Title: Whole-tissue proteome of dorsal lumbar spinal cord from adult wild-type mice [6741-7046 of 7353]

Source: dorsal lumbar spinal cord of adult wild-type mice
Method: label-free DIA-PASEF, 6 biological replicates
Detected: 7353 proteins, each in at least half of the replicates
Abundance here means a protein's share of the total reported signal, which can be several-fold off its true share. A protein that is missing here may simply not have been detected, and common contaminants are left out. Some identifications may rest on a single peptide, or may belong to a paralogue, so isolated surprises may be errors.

Slc31a1 [Q8K211]; 5.2 ppm
Szrd1 [Q6NXN1]; 5.2 ppm
Mtfmt [Q9D799]; 5.2 ppm
Crnkl1 [P63154]; 5.2 ppm
Slit1 [Q80TR4]; 5.2 ppm
Phc2 [Q9QWH1]; 5.2 ppm
Emg1 [O35130]; 5.2 ppm
Ints4 [Q8CIM8]; 5.2 ppm
Unc119b [Q8C4B4]; 5.2 ppm
Lrrc58 [Q3UGP9]; 5.2 ppm
Eif2d [Q61211]; 5.2 ppm
Kank3 [Q9Z1P7]; 5.2 ppm
Efcab14 [Q8BGQ6]; 5.2 ppm
Rfesd [Q8K2P6]; 5.2 ppm
Eva1b [Q8K2Y3]; 5.2 ppm
Tcp11l2 [Q8K1H7]; 5.2 ppm
Serping1 [P97290]; 5.2 ppm
Asb3 [Q9WV72]; 5.2 ppm
Fgfr1 [P16092]; 5.2 ppm
Ddx28 [Q9CWT6]; 5.2 ppm
Arhgap22 [Q8BL80]; 5.2 ppm
Cdkal1 [Q91WE6]; 5.1 ppm
Hk2 [O08528]; 5.1 ppm
Pkd1l2 [Q7TN88]; 5.1 ppm
Ssbp2 [Q9CYZ8]; 5.1 ppm
Ighmbp2 [P40694]; 5.1 ppm
Rrm1 [P07742]; 5.1 ppm
Nat2 [P50295]; 5.1 ppm
Nphp1 [Q9QY53]; 5.1 ppm
Paat [Q9D2Q3]; 5.1 ppm
Nelfa [Q8BG30]; 5.1 ppm
Fam110b [Q8C739]; 5.1 ppm
Trim67 [Q505D9]; 5.1 ppm
Nle1 [Q8VEJ4]; 5.1 ppm
Sphk1 [Q8CI15]; 5.1 ppm
Kptn [Q8VCX6]; 5.1 ppm
Phip [Q8VDD9]; 5.1 ppm
Sipa1 [P46062]; 5.1 ppm
Lrrc41 [Q8K1C9]; 5.1 ppm
Rbm42 [Q91V81]; 5.1 ppm
Pla2g6 [P97819]; 5.1 ppm
Cdk7 [Q03147]; 5.1 ppm
Ppp4r1 [Q8K2V1]; 5 ppm
Sts [P50427]; 5 ppm
Bloc1s3 [Q5U5M8]; 5 ppm
Acsm5 [Q8BGA8]; 5 ppm
Pkia [P63248]; 5 ppm
Serpina6 [Q06770]; 5 ppm
Rhod [P97348]; 5 ppm
Antxr2 [Q6DFX2]; 5 ppm
Ep400 [Q8CHI8]; 5 ppm
Tor1b [Q9ER41]; 5 ppm
Gtpbp3 [Q923K4]; 5 ppm
Gjb2 [Q00977]; 5 ppm
Rerg [Q8R367]; 5 ppm
Coil [Q5SU73]; 5 ppm
Ppt2 [O35448]; 4.9 ppm
Ints9 [Q8K114]; 4.9 ppm
Fam81a [Q3UXZ6]; 4.9 ppm
Cd1d1 [P11609]; 4.9 ppm
Bcl2 [P10417]; 4.9 ppm
Cemip2 [Q5FWI3]; 4.9 ppm
Gal3st3 [P61315]; 4.9 ppm
Naa80 [Q9R123]; 4.9 ppm
Parg [O88622]; 4.9 ppm
Dus2 [Q9D7B1]; 4.9 ppm
Morf4l2 [Q9R0Q4]; 4.9 ppm
Pank1 [Q8K4K6]; 4.9 ppm
Nop16 [Q9CPT5]; 4.9 ppm
Med25 [Q8VCB2]; 4.9 ppm
Epb41l5 [Q8BGS1]; 4.9 ppm
Jund [P15066]; 4.9 ppm
Usp20 [Q8C6M1]; 4.8 ppm
Apba3 [O88888]; 4.8 ppm
Dact3 [Q0PHV7]; 4.8 ppm
Lbh [Q9CX60]; 4.8 ppm
Tm2d2 [Q8R0I4]; 4.8 ppm
Znf687 [Q9D2D7]; 4.8 ppm
Rasip1 [Q3U0S6]; 4.8 ppm
Tmem62 [Q8BXJ9]; 4.8 ppm
Tti1 [Q91V83]; 4.8 ppm
Heatr5a [Q5PRF0]; 4.8 ppm
Wdr59 [Q8C0M0]; 4.8 ppm
Aldh1a7 [O35945]; 4.8 ppm
Spred3 [Q6P6N5]; 4.8 ppm
Rft1 [Q8C3B8]; 4.8 ppm
Frzb [P97401]; 4.8 ppm
Hexim1 [Q8R409]; 4.8 ppm
Klf13 [Q9JJZ6]; 4.8 ppm
Pik3ip1 [Q7TMJ8]; 4.8 ppm
Tsr1 [Q5SWD9]; 4.8 ppm
Sh2d3c [Q9QZS8]; 4.8 ppm
Syne2 [Q6ZWQ0]; 4.8 ppm
Kctd2 [Q8CEZ0]; 4.8 ppm
Spock3 [Q8BKV0]; 4.8 ppm
Nol4l [Q6DIB4]; 4.8 ppm
Smap [Q9R0P4]; 4.7 ppm
Pwwp3a [Q6DID5]; 4.7 ppm
L3hypdh [Q9CXA2]; 4.7 ppm
Fez2 [Q6TYB5]; 4.7 ppm
Fgf2 [P15655]; 4.7 ppm
Yif1a [Q91XB7]; 4.7 ppm
Tmem25 [Q9DCF1]; 4.7 ppm
Leg1 [Q8C6C9]; 4.7 ppm
Cela3b [Q9CQ52]; 4.7 ppm
Dock6 [Q8VDR9]; 4.7 ppm
Rgs12 [Q8CGE9]; 4.7 ppm
Polr1d [P97304]; 4.7 ppm
Plpp2 [Q9DAX2]; 4.7 ppm
Nmd3 [Q99L48]; 4.7 ppm
Dph6 [Q9CQ28]; 4.7 ppm
Pum3 [Q8BKS9]; 4.7 ppm
Tulp4 [Q9JIL5]; 4.7 ppm
Unc5b [Q8K1S3]; 4.7 ppm
Stard13 [Q923Q2]; 4.7 ppm
Polrmt [Q8BKF1]; 4.6 ppm
Mrgbp [Q9DAT2]; 4.6 ppm
Rapgef3 [Q8VCC8]; 4.6 ppm
Nrgn [P60761]; 4.6 ppm
Srl [Q7TQ48]; 4.6 ppm
Hmox1 [P14901]; 4.6 ppm
H2-K1; 4.6 ppm
Vrk3 [Q8K3G5]; 4.6 ppm
Tbc1d9/Tbc1d9b [Q3UYK3]; 4.6 ppm
Frmpd1 [A2AKB4]; 4.6 ppm
Rfc5 [Q9D0F6]; 4.6 ppm
Hook1 [Q8BIL5]; 4.6 ppm
C8g [Q8VCG4]; 4.6 ppm
Eloa [Q8CB77]; 4.6 ppm
Tafa2 [Q7TPG7]; 4.6 ppm
Mettl3 [Q8C3P7]; 4.6 ppm
Fam117b [Q3U3E2]; 4.6 ppm
Tmem59 [Q9QY73]; 4.6 ppm
Fam168a [Q8BGZ2]; 4.6 ppm
Wwc1 [Q5SXA9]; 4.6 ppm
Gga2 [Q6P5E6]; 4.6 ppm
Rbm15b [Q6PHZ5]; 4.6 ppm
Glyat [Q91XE0]; 4.6 ppm
Grtp1 [Q9D3N8]; 4.6 ppm
Rcl1 [Q9JJT0]; 4.6 ppm
Sra1 [Q80VJ2]; 4.5 ppm
Kiaa1671 [Q8BRV5]; 4.5 ppm
Plekhg5 [Q66T02]; 4.5 ppm
Sema6a [O35464]; 4.5 ppm
Leprot [O89013]; 4.5 ppm
Rassf8 [Q8CJ96]; 4.5 ppm
Prkdc [P97313]; 4.5 ppm
Polr2i [P60898]; 4.5 ppm
Prex2 [Q3LAC4]; 4.5 ppm
Ccdc28b [Q8CEG5]; 4.5 ppm
Smug1 [Q6P5C5]; 4.5 ppm
Smg7 [Q5RJH6]; 4.5 ppm
Dennd6b [Q9D9V7]; 4.5 ppm
Dipk1a [Q9D6I7]; 4.5 ppm
Gpr180 [Q8BPS4]; 4.5 ppm
Mrtfa [Q8K4J6]; 4.5 ppm
Sesn3 [Q9CYP7]; 4.5 ppm
Rpp30 [O88796]; 4.5 ppm
St8sia1 [Q64687]; 4.5 ppm
Ilrun [Q3TT38]; 4.5 ppm
Xaf1 [Q5NBU8]; 4.5 ppm
Zhx2 [Q8C0C0]; 4.5 ppm
Rybp [Q8CCI5]; 4.5 ppm
Gtf2e1 [Q9D0D5]; 4.5 ppm
Nrap [Q80XB4]; 4.5 ppm
Pagr1a [Q99L02]; 4.5 ppm
Spire2 [Q8K1S6]; 4.5 ppm
Eif2s3y [Q9Z0N2]; 4.5 ppm
Tma16 [Q9CR02]; 4.4 ppm
Mt2 [P02798]; 4.4 ppm
Zmat3 [O54836]; 4.4 ppm
Icam1 [P13597]; 4.4 ppm
Fap [P97321]; 4.4 ppm
Mpv17l2 [Q8VIK2]; 4.4 ppm
Tmbim6 [Q9D2C7]; 4.4 ppm
Copz2 [Q9JHH9]; 4.4 ppm
Znf346 [Q9R0B7]; 4.4 ppm
Timp3 [P39876]; 4.4 ppm
Csf1r [P09581]; 4.4 ppm
Atg4d [Q8BGV9]; 4.4 ppm
Heg1 [E9Q7X6]; 4.4 ppm
Tfeb [Q9R210]; 4.4 ppm
Psme3ip1 [Q91WE2]; 4.4 ppm
Parp3 [Q3ULW8]; 4.4 ppm
Slc36a1 [Q8K4D3]; 4.4 ppm
Gatc [Q8CBY0]; 4.4 ppm
Tmed1 [Q3V009]; 4.4 ppm
Scap [Q6GQT6]; 4.4 ppm
Slc18a2 [Q8BRU6]; 4.4 ppm
Rai1 [Q61818]; 4.4 ppm
Alg3 [Q8K2A8]; 4.4 ppm
Clmp [Q8R373]; 4.4 ppm
Abca6/Abca9 [Q8K441]; 4.4 ppm
Tmem233 [D3Z1U7]; 4.3 ppm
Tmem87b [Q8BKU8]; 4.3 ppm
Rab29 [Q91YQ1]; 4.3 ppm
Vsig10l [D3YZF7]; 4.3 ppm
Ints2 [Q80UK8]; 4.3 ppm
Fv4 [P11370]; 4.3 ppm
Bccip [Q9CWI3]; 4.3 ppm
Fmnl3 [Q6ZPF4]; 4.3 ppm
Nol7 [Q9D7Z3]; 4.3 ppm
Mfap2 [P55002]; 4.3 ppm
Usp29 [Q9ES63]; 4.3 ppm
Stat6 [P52633]; 4.3 ppm
Peak1 [Q69Z38]; 4.3 ppm
Ero1b [Q8R2E9]; 4.3 ppm
Plek [Q9JHK5]; 4.3 ppm
Krit1 [Q6S5J6]; 4.3 ppm
Rnf13 [O54965]; 4.3 ppm
Utp18 [Q5SSI6]; 4.3 ppm
Lurap1 [Q9D6I9]; 4.2 ppm
Slc38a7 [Q8BWH0]; 4.2 ppm
Kctd6 [Q8BNL5]; 4.2 ppm
Atp4b [P50992]; 4.2 ppm
Dusp19 [Q8K4T5]; 4.2 ppm
Arc [Q9WV31]; 4.2 ppm
Brix1 [Q9DCA5]; 4.2 ppm
Itpr3 [P70227]; 4.2 ppm
Dync2li1 [Q8K0T2]; 4.2 ppm
Ca6 [P18761]; 4.2 ppm
Rit1 [P70426]; 4.2 ppm
Rcbtb2 [Q99LJ7]; 4.2 ppm
Cdh7 [Q8BM92]; 4.2 ppm
Poglut3 [G5E897]; 4.2 ppm
Abl1 [P00520]; 4.2 ppm
Zcchc17 [Q9ESX4]; 4.2 ppm
Trmt11 [Q9CWH5]; 4.2 ppm
Ceacam1 [P31809]; 4.2 ppm
Atrnl1 [Q6A051]; 4.2 ppm
Tbc1d32 [Q3URV1]; 4.2 ppm
Frs2 [Q8C180]; 4.2 ppm
Cwf19l1 [Q8CI33]; 4.2 ppm
Slc5a11 [Q8K0E3]; 4.2 ppm
Pbld1/Pbld2 [Q9DCG6]; 4.2 ppm
Fam174a [Q9D3L0]; 4.2 ppm
Taf12 [Q8VE65]; 4.2 ppm
Ctcf [Q61164]; 4.2 ppm
Mnat1 [P51949]; 4.1 ppm
Kdm5a [Q3UXZ9]; 4.1 ppm
Stk26 [Q99JT2]; 4.1 ppm
Tap1 [P21958]; 4.1 ppm
Rsbn1 [Q80T69]; 4.1 ppm
Pnma3 [Q8JZW8]; 4.1 ppm
Smad5 [P97454]; 4.1 ppm
Kctd5 [Q8VC57]; 4.1 ppm
Atf2 [P16951]; 4.1 ppm
Nsd3 [Q6P2L6]; 4.1 ppm
Mllt3 [A2AM29]; 4.1 ppm
Ppp1r14c [Q8R4S0]; 4.1 ppm
Neu1 [O35657]; 4.1 ppm
Limd1 [Q9QXD8]; 4.1 ppm
Tmtc3 [Q8BRH0]; 4.1 ppm
Rfx5 [Q9JL61]; 4.1 ppm
Abcd4 [O89016]; 4.1 ppm
Atp2a3 [Q64518]; 4.1 ppm
Kcnc4 [Q8R1C0]; 4.1 ppm
Fat3 [Q8BNA6]; 4.1 ppm
Pml [Q60953]; 4.1 ppm
Mug2 [P28666]; 4.1 ppm
Fgfr2 [P21803]; 4.1 ppm
Ubr5 [Q80TP3]; 4.1 ppm
Rcan3 [Q9JKK0]; 4.1 ppm
Casp1 [P29452]; 4 ppm
Nipbl [Q6KCD5]; 4 ppm
Lpin2 [Q99PI5]; 4 ppm
Yipf6 [Q8BR70]; 4 ppm
Frs3 [Q91WJ0]; 4 ppm
Thada [A8C756]; 4 ppm
Atp7a [Q64430]; 4 ppm
Slc11a2 [P49282]; 4 ppm
Emsy [Q8BMB0]; 4 ppm
Chd2 [E9PZM4]; 4 ppm
Hook2 [Q7TMK6]; 4 ppm
Limk2 [O54785]; 4 ppm
Brca2 [P97929]; 4 ppm
Pdcd11 [Q6NS46]; 4 ppm
Pcdh8 [Q7TSK3]; 4 ppm
Lamc3 [Q9R0B6]; 4 ppm
Lrch2 [Q3UMG5]; 4 ppm
Cers4 [Q9D6J1]; 4 ppm
Trmt1l [A2RSY6]; 4 ppm
Ugt1a6 [Q64435]; 4 ppm
Ercc2 [O08811]; 4 ppm
Slc7a6os [Q7TPE5]; 4 ppm
Map9 [Q3TRR0]; 4 ppm
Xrcc1 [Q60596]; 4 ppm
Wtap [Q9ER69]; 4 ppm
Chml [Q9QZD5]; 4 ppm
Foxj3 [Q8BUR3]; 3.9 ppm
Helz [Q6DFV5]; 3.9 ppm
Med4 [Q9CQA5]; 3.9 ppm
Actr8 [Q8R2S9]; 3.9 ppm
Ankrd54 [Q91WK7]; 3.9 ppm
Tbl3 [Q8C4J7]; 3.9 ppm
Tnrc6b [Q8BKI2]; 3.9 ppm
Rprd2 [Q6NXI6]; 3.9 ppm
Grcc10 [O35127]; 3.9 ppm
Aatf [Q9JKX4]; 3.9 ppm
Utp11 [Q9CZJ1]; 3.9 ppm
Sst [P60041]; 3.9 ppm
Dolk [Q8R2Y3]; 3.9 ppm
Sdf2l1 [Q9ESP1]; 3.9 ppm
Slitrk3 [Q810B9]; 3.9 ppm
Synpo2 [Q91YE8]; 3.9 ppm
Tnfaip6 [O08859]; 3.9 ppm